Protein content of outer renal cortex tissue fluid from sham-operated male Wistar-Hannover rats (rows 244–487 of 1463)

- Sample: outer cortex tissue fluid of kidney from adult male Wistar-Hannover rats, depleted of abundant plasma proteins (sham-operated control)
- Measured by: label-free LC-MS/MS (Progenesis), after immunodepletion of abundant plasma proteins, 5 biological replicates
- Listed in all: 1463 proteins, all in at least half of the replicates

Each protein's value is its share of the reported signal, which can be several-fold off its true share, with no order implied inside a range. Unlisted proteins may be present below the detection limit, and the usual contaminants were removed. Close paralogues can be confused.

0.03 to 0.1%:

| symbol | protein id | description |
| --- | --- | --- |
| A1m | Q63041 | Alpha-1-macroglobulin |
| Aass | D4ACE9 | Alpha-aminoadipic semialdehyde synthase, mitochondrial |
| Acadm | P08503 | Medium-chain specific acyl-CoA dehydrogenase, mitochondrial |
| Acot2 | O55171 | Acyl-coenzyme A thioesterase 2, mitochondrial |
| Acox1 | P07872 | Peroxisomal acyl-coenzyme A oxidase 1 |
| Acp1 | P41498 | Low molecular weight phosphotyrosine protein phosphatase |
| Acss3 | D3ZGU2 | Protein Acss3 (Putative uncharacterized protein RGD1307051_predicted) |
| Actg1 | P63259 | Actin, cytoplasmic 2 |
| Actr3 | Q4V7C7 | Actin-related protein 3 |
| Adh5 | P12711 | Alcohol dehydrogenase class-3 |
| Afmid | M0RC77 | Kynurenine formamidase (KFA) (KFase) (EC 3.5.1.9) (Arylformamidase) (N-formylkynurenine formamidase) |
| Agmat | Q0D2L3 | Guanidino acid hydrolase, mitochondrial |
| Ahnak | M0R9D5 | Protein Ahnak |
| Ahsg | P24090 | Alpha-2-HS-glycoprotein |
| Ak3 | Q6P2A5 | Adenylate kinase 3 (Ak3 protein) (GTP:AMP phosphotransferase, mitochondrial) |
| Akr1b1 | P07943 | Aldo-keto reductase family 1 member B1 |
| Akr1b8 | G3V786 | Protein Akr1b8 (RCG27994) |
| Akr1c12l1 | A2VD16 | Aldo-keto reductase family 1, member C12-like 1 (Protein Akr1c12l1) |
| Ambp | Q64240 | Protein AMBP |
| Anp32a | P49911 | Acidic leucine-rich nuclear phosphoprotein 32 family member A |
| Ap1b1 | G3V9N8 | AP-1 complex subunit beta-1 (Adaptor protein complex AP-1, beta 1 subunit, isoform CRA_b) |
| Ap2a2 | P18484 | AP-2 complex subunit alpha-2 |
| Asl | P20673 | Argininosuccinate lyase |
| Asrgl1 | Q8VI04 | Isoaspartyl peptidase/L-asparaginase |
| Atic | O35567 | Bifunctional purine biosynthesis protein ATIC |
| Bcat2 | O35854 | Branched-chain-amino-acid aminotransferase, mitochondrial |
| Bhmt | O09171 | Betaine--homocysteine S-methyltransferase 1 |
| Blvrb | B5DF65 | Biliverdin reductase B (Flavin reductase (NADPH)) (Biliverdin reductase B (Flavin reductase (NADPH)) (Predicted), isoform CRA_b) (Protein LOC681468) |
| Bpnt1 | Q9Z1N4 | 3'(2'),5'-bisphosphate nucleotidase 1 |
| Capza2 | Q3T1K5 | F-actin-capping protein subunit alpha-2 |
| Capzb | Q5XI32 | F-actin-capping protein subunit beta |
| Casp6 | O35397 | Caspase-6 |
| Cdh16 | G3V7L4 | Protein Cdh16 (RCG39036, isoform CRA_a) |
| Clybl | Q5I0K3 | Citramalyl-CoA lyase, mitochondrial |
| Cmbl | Q7TP52 | Carboxymethylenebutenolidase homolog |
| Cndp1 | Q66HG3 | Beta-Ala-His dipeptidase |
| Cp | G3V7K3 | Ceruloplasmin (Ceruloplasmin, isoform CRA_a) |
| Crym | Q9QYU4 | Ketimine reductase mu-crystallin |
| Cth | Q9EQS4 | Cystathionase (Cystathionine gamma-lyase) (Cystathionine gamma-lyase) |
| Ctnna1 | Q5U302 | Catenin (Cadherin associated protein), alpha 1 (Catenin (Cadherin-associated protein), alpha 1, isoform CRA_b) (Protein Ctnna1) |
| Ctsc | P80067 | Dipeptidyl peptidase 1 |
| Ctsl | P07154 | Procathepsin L |
| Dcxr | Q920P0 | L-xylulose reductase |
| Ddx39b | Q63413 | Spliceosome RNA helicase Ddx39b |
| Decr2 | Q9Z2M4 | Peroxisomal 2,4-dienoyl-CoA reductase [(3E)-enoyl-CoA-producing] |
| Dhfr | Q920D2 | Dihydrofolate reductase |
| Dhrs4 | Q8VID1 | Dehydrogenase/reductase SDR family member 4 |
| Dhtkd1 | Q4KLP0 | 2-oxoadipate dehydrogenase complex component E1 |
| Dlat | P08461 | Dihydrolipoyllysine-residue acetyltransferase component of pyruvate dehydrogenase complex, mitochondrial |
| Dlst | Q01205 | Dihydrolipoyllysine-residue succinyltransferase component of 2-oxoglutarate dehydrogenase complex, mitochondrial |
| Dnpep | Q4V8H5 | Aspartyl aminopeptidase (Aspartyl aminopeptidase, isoform CRA_c) (Protein Dnpep) |
| Dpp3 | O55096 | Dipeptidyl peptidase 3 |
| Dpp7 | Q9EPB1 | Dipeptidyl peptidase 2 |
| Dpysl2 | P47942 | Dihydropyrimidinase-related protein 2 |
| Dstn | Q7M0E3 | Destrin |
| Ech1 | Q62651 | Delta(3,5)-Delta(2,4)-dienoyl-CoA isomerase, mitochondrial |
| Eef1d | Q68FR9 | Elongation factor 1-delta |
| Eef1g | Q68FR6 | Elongation factor 1-gamma |
| Ehd1 | Q641Z6 | EH domain-containing protein 1 |
| Ehhadh | P07896 | Peroxisomal bifunctional enzyme |
| Eprs | Q6TXE9 | LRRGT00050 (Protein Eprs) |
| Fahd2a | B2RYW9 | Oxaloacetate tautomerase Fahd2a, mitochondrial |
| Gba3 | G3V8Y1 | Glucosidase, beta, acid 3 (Cytosolic) (Predicted) (Protein Gba3) |
| Gchfr | P70552 | GTP cyclohydrolase 1 feedback regulatory protein |
| Gda | Q9JKB7 | Guanine deaminase (Guanine deaminase, isoform CRA_b) |
| Gk | Q63060 | Glycerol kinase |
| Glo1 | Q6P7Q4 | Lactoylglutathione lyase |
| Glod5 | D3Z9B0 | Protein Glod5 (Similar to RIKEN cDNA 2010001H14 (Predicted)) |
| Glul | P09606 | Glutamine synthetase |
| Gnpda1 | M0RCH5 | Protein Gnpda1 |
| Gstt3 | D3Z8I7 | Protein Gstt3 (Similar to Glutathione S-transferase, theta 3 (Predicted)) |
| Gstz1 | P57113 | Maleylacetoacetate isomerase |
| Hagh | F1LQI1 | Hydroxyacyl glutathione hydrolase (Hydroxyacylglutathione hydrolase, mitochondrial) |
| Hbb | P02091 | Hemoglobin subunit beta-1 |
| Hexa | Q641X3 | Beta-hexosaminidase subunit alpha |
| Hexb | Q6AXR4 | Beta-hexosaminidase subunit beta |
| Hk1 | P05708 | Hexokinase-1 |
| Hmgb1 | P63159 | High mobility group protein B1 |
| Hnrnpa1 | P04256 | Heterogeneous nuclear ribonucleoprotein A1 |
| Hnrnpab | Q9QX80 | Heterogeneous nuclear ribonucleoprotein A/B |
| Hnrnpl | F1LQ48 | Heterogeneous nuclear ribonucleoprotein L |
| Hnrnpu | Q6IMY8 | Heterogeneous nuclear ribonucleoprotein U |
| Hsp90b1 | Q66HD0 | Endoplasmin |
| Hspa4 | O88600 | Heat shock 70 kDa protein 4 |
| Hspd1 | P63039 | 60 kDa heat shock protein, mitochondrial |
| Idh3a | Q99NA5 | Isocitrate dehydrogenase [NAD] subunit alpha, mitochondrial |
| Iqgap1 | G3V7Q7 | IQ motif containing GTPase activating protein 1 (Predicted), isoform CRA_b (Protein Iqgap1) |
| Isoc1 | F2Z3T7 | Isochorismatase domain-containing protein 1 |
| Isoc2a | M0RAK2 | Protein Isoc2a |
| Itpa | D3ZW55 | Inosine triphosphate pyrophosphatase |
| Lactb2 | Q561R9 | Endoribonuclease LACTB2 |
| Lcp1 | Q5XI38 | Lymphocyte cytosolic protein 1 (Protein Lcp1) |
| Ldha | P04642 | L-lactate dehydrogenase A chain |
| LOC100360501 | E2RUH2 | Protein LOC100360501 (Ribonuclease inhibitor) (Ribonuclease/angiogenin inhibitor 1, isoform CRA_a) |
| LOC100909505 | Q32KJ5 | Glucosamine (N-acetyl)-6-sulfatase (EC 3.1.6.14) (Protein LOC100909505) |
| LOC298111 | M0RBS2 | Protein LOC298111 |
| Lypla1 | P70470 | Acyl-protein thioesterase 1 |
| M0RD14 | M0RD14 | Pyruvate kinase (EC 2.7.1.40) |
| Map1 | P01048 | T-kininogen 1 |
| Me1 | P13697 | NADP-dependent malic enzyme |
| Mif | P30904 | Macrophage migration inhibitory factor |
| Msn | O35763 | Moesin |
| Msra | Q923M1 | Mitochondrial peptide methionine sulfoxide reductase |
| Mtpn | P62775 | Myotrophin |
| Nans | B1WC26 | N-acetylneuraminic acid synthase (N-acetylneuraminic acid synthase (Sialic acid synthase) (Predicted), isoform CRA_a) (Protein Nans) |
| Ncl | P13383 | Nucleolin |
| Ndrg1 | Q6JE36 | Protein NDRG1 |
| Nid1 | F1LM84 | Nidogen-1 |
| Npepps | F1M9V7 | Protein Npepps |
| Npm1 | P13084 | Nucleophosmin |
| Nudt2 | Q6PEC0 | Bis(5'-nucleosyl)-tetraphosphatase [asymmetrical] |
| Nutf2 | P61972 | Nuclear transport factor 2 |
| Oplah | P97608 | 5-oxoprolinase |
| Pafah1b2 | O35264 | Platelet-activating factor acetylhydrolase IB subunit alpha2 |
| Pbld | Q68G31 | Phenazine biosynthesis-like domain-containing protein |
| Pcbd1 | P61459 | Pterin-4-alpha-carbinolamine dehydratase |
| Pdcd6ip | Q9QZA2 | Programmed cell death 6-interacting protein |
| Pdha1 | P26284 | Pyruvate dehydrogenase E1 component subunit alpha, somatic form, mitochondrial |
| Pdhb | P49432 | Pyruvate dehydrogenase E1 component subunit beta, mitochondrial |
| Pklr | P12928 | Pyruvate kinase PKLR |
| Plec | P30427 | Plectin |
| Pls1 | B5DEY0 | Pls1 protein (Protein Pls1) |
| Pls3 | Q63598 | Plastin-3 |
| Prosc | D3ZCA0 | Proline synthetase co-transcribed (Predicted) (Protein Prosc) |
| Psap | P10960 | Prosaposin |
| Psma1 | P18420 | Proteasome subunit alpha type-1 |
| Psma2 | P17220 | Proteasome subunit alpha type-2 |
| Psma4 | P21670 | Proteasome subunit alpha type-4 |
| Psma5 | Q6P9V6 | Proteasome subunit alpha type (EC 3.4.25.1) |
| Psma7 | P48004 | Proteasome subunit alpha type-7 |
| Psme1 | Q63797 | Proteasome activator complex subunit 1 |
| Ptbp1 | Q00438 | Polypyrimidine tract-binding protein 1 |
| Ptgr1 | P97584 | Prostaglandin reductase 1 |
| Ptgr2 | Q5BK81 | Prostaglandin reductase 2 |
| Pyroxd2 | Q68FT3 | Pyridine nucleotide-disulfide oxidoreductase domain-containing protein 2 |
| Rab1A | Q6NYB7 | Ras-related protein Rab-1A |
| Rab2a | P05712 | Ras-related protein Rab-2A |
| Rab7a | P09527 | Ras-related protein Rab-7a |
| Rbp4 | P04916 | Retinol-binding protein 4 |
| Rnpep | O09175 | Aminopeptidase B |
| Rplp0 | P19945 | Large ribosomal subunit protein uL10 |
| Rplp2 | P02401 | Large ribosomal subunit protein P2 |
| Sardh | F1LRY5 | RCG45398 (Sarcosine dehydrogenase, mitochondrial) |
| Snd1 | Q66X93 | Staphylococcal nuclease domain-containing protein 1 |
| Spr | P18297 | Sepiapterin reductase |
| St13 | P50503 | Hsc70-interacting protein |
| Stip1 | O35814 | Stress-induced-phosphoprotein 1 |
| Suclg1 | P13086 | Succinate--CoA ligase [ADP/GDP-forming] subunit alpha, mitochondrial |
| Suclg2 | F1LPV8 | Protein Suclg2 |
| Sult1c2 | Q9WUW8 | Sulfotransferase 1C2 |
| Tagln | P31232 | Transgelin |
| Taldo1 | Q9EQS0 | Transaldolase |
| Tmlhe | Q91ZW6 | Trimethyllysine dioxygenase, mitochondrial |
| Tpm3 | Q63610 | Tropomyosin alpha-3 chain |
| Tpm4 | P09495 | Tropomyosin alpha-4 chain |
| Tpmt | Q9Z0T0 | Thiopurine S-methyltransferase |
| Tpt1 | P63029 | Translationally-controlled tumor protein |
| Txn2 | P97615 | Thioredoxin, mitochondrial |
| Ube2d1/Ube2d3/Ube2d2/… | D3ZDK2 | Ubiquitin-conjugating enzyme E2 D1 |
| Ube2l3 | B2RZA9 | Protein Ube2l3 (Ube2l3 protein) |
| Ube2n | Q9EQX9 | Ubiquitin-conjugating enzyme E2 N |
| Ugdh | G3V6C4 | UDP-glucose 6-dehydrogenase (EC 1.1.1.22) |
| Ugp2 | Q4V8I9 | Protein Ugp2 (UDP-glucose pyrophosphorylase 2) (UDP-glucose pyrophosphorylase 2, isoform CRA_b) |
| Ywhab | P35213 | 14-3-3 protein beta/alpha |

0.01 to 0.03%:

| gene | protein id | name |
| --- | --- | --- |
| A1i3/A2m | P14046 | Alpha-1-inhibitor 3 |
| Acaa2 | P13437 | 3-ketoacyl-CoA thiolase, mitochondrial |
| Acads | P15651 | Short-chain specific acyl-CoA dehydrogenase, mitochondrial |
| Acss2 | G3V9U0 | Acyl-CoA synthetase short-chain family member 2 (Predicted) (Protein Acss2) |
| Actb | P60711 | Actin, cytoplasmic 1 |
| Actr2 | Q5M7U6 | Actin-related protein 2 |
| Add1 | Q63028 | Alpha-adducin |
| Ak1 | P39069 | Adenylate kinase isoenzyme 1 |
| Anp32b | Q9EST6 | Acidic leucine-rich nuclear phosphoprotein 32 family member B |
| Anpep | P15684 | Aminopeptidase N |
| Apeh | P13676 | Acylamino-acid-releasing enzyme |
| Arf1 | P84079 | ADP-ribosylation factor 1 |
| Arpc2 | P85970 | Actin-related protein 2/3 complex subunit 2 |
| Arpc4 | B2RZ72 | Actin related protein 2/3 complex, subunit 4 (Predicted), isoform CRA_a (Arpc4 protein) (Protein Arpc4) |
| Arsb | P50430 | Arylsulfatase B |
| Aspdh | Q5I0J9 | Aspartate dehydrogenase domain-containing protein |
| Atox1 | Q9WUC4 | Copper transport protein ATOX1 |
| Bhmt2 | Q68FT5 | S-methylmethionine--homocysteine S-methyltransferase BHMT2 |
| Blmh | P70645 | Bleomycin hydrolase |
| Calr | P18418 | Calreticulin |
| Cct2 | Q5XIM9 | T-complex protein 1 subunit beta |
| Chdh | Q6UPE0 | Choline dehydrogenase, mitochondrial |
| Cnn3 | P37397 | Calponin-3 |
| Col6a3 | D4A111 | Protein Col6a3 |
| Ddt | P80254 | D-dopachrome decarboxylase |
| Dlg1 | Q62696 | Disks large homolog 1 |
| Dmgdh | Q63342 | Dimethylglycine dehydrogenase, mitochondrial |
| Dpys | Q63150 | Dihydropyrimidinase |
| Eef1b2 | A6IPG1 | Elongation factor 1-beta |
| Eif3b | Q4G061 | Eukaryotic translation initiation factor 3 subunit B |
| Ephx2 | P80299 | Bifunctional epoxide hydrolase 2 |
| Gamt | P10868 | Guanidinoacetate N-methyltransferase |
| Gcdh | D3ZT90 | Glutaryl-Coenzyme A dehydrogenase (Predicted) (Protein Gcdh) |
| Hint2 | D4AB01 | Histidine triad nucleotide binding protein 2 (Predicted), isoform CRA_a (Protein Hint2) |
| Hmgcl | P97519 | Hydroxymethylglutaryl-CoA lyase, mitochondrial |
| Hnrnpd | Q9JJ54 | Heterogeneous nuclear ribonucleoprotein D0 |
| Hspg2 | F1LTJ5 | Protein Hspg2 |
| Impa1 | P97697 | Inositol monophosphatase 1 |
| Inmt | D3ZNJ5 | Protein Inmt (Similar to indolethylamine N-methyltransferase, isoform CRA_a) |
| Kynu | P70712 | Kynureninase |
| L3hypdh | D3ZV91 | Protein L3hypdh (Similar to RIKEN cDNA 2810055F11 (Predicted)) |
| Lmna | G3V8L3 | Lamin A, isoform CRA_b (Prelamin-A/C) |
| LOC100360623 | F1LW74 | Protein LOC100360623 |
| Lonp1 | Q924S5 | Lon protease homolog, mitochondrial |
| Mcee | D4A197 | Methylmalonyl CoA epimerase (Predicted), isoform CRA_d (Protein Mcee) |
| Myl6 | Q64119 | Myosin light polypeptide 6 |
| Naca | B2RYX0 | Naca protein (Nascent-polypeptide-associated complex alpha polypeptide (Predicted), isoform CRA_b) (Protein Naca) |
| Naxe | B0BNM1 | NAD(P)H-hydrate epimerase |
| Ndufa10 | Q561S0 | NADH dehydrogenase [ubiquinone] 1 alpha subcomplex subunit 10, mitochondrial |
| Pa2g4 | Q6AYD3 | Proliferation-associated protein 2G4 |
| Pabpc1 | Q9EPH8 | Polyadenylate-binding protein 1 |
| Pgpep1 | Q76IC5 | Pyroglutamyl-peptidase 1 |
| Phyhd1 | Q5BJP9 | Phytanoyl-CoA dioxygenase domain-containing protein 1 |
| Pnpo | O88794 | Pyridoxine-5'-phosphate oxidase |
| Ppib | P24368 | Peptidyl-prolyl cis-trans isomerase B |
| Ppp2r1a | Q5XI34 | Protein phosphatase 2 scaffold subunit A alpha |
| Psmb1 | Q6PDW4 | Proteasome subunit beta type (EC 3.4.25.1) |
| Psmb2 | P40307 | Proteasome subunit beta type-2 |
| Psme2 | Q63798 | Proteasome activator complex subunit 2 |
| Psph | Q5M819 | Phosphoserine phosphatase |
| Ptges3 | P83868 | Prostaglandin E synthase 3 |
| Ran | P62828 | GTP-binding nuclear protein Ran |
| Ren1 | P08424 | Renin |
| RGD1564865 | F1LU12 | Protein RGD1564865 |
| Rmdn1 | Q4G069 | Regulator of microtubule dynamics protein 1 |
| Rplp1 | P19944 | Large ribosomal subunit protein P1 |
| Rsu1 | D4A8F2 | Protein Rsu1 |
| Scly | Q68FT9 | Selenocysteine lyase |
| Scrn2 | Q6AYR8 | Secernin-2 |
| Sec13 | Q5XFW8 | Protein SEC13 homolog |
| Serpinf1 | Q80ZA3 | Serine (Or cysteine) peptidase inhibitor, clade F, member 1 |
| Shmt2 | Q5U3Z7 | Serine hydroxymethyltransferase (EC 2.1.2.1) |
| Stx7 | O70257 | Syntaxin-7 |
| Tardbp | I6L9G6 | Protein Tardbp (RCG31562, isoform CRA_c) (Tardbp protein) |
| Tuba1a/Tuba1c/Tuba1b | P68370 | Tubulin alpha-1A chain |
| Tufm | P85834 | Elongation factor Tu, mitochondrial |
| Twf1 | Q5RJR2 | Twinfilin-1 |
| Txnl1 | Q920J4 | Thioredoxin-like protein 1 |
| Vwa5a | Q75WE7 | von Willebrand factor A domain-containing protein 5A |
| Ywhah | P68511 | 14-3-3 protein eta |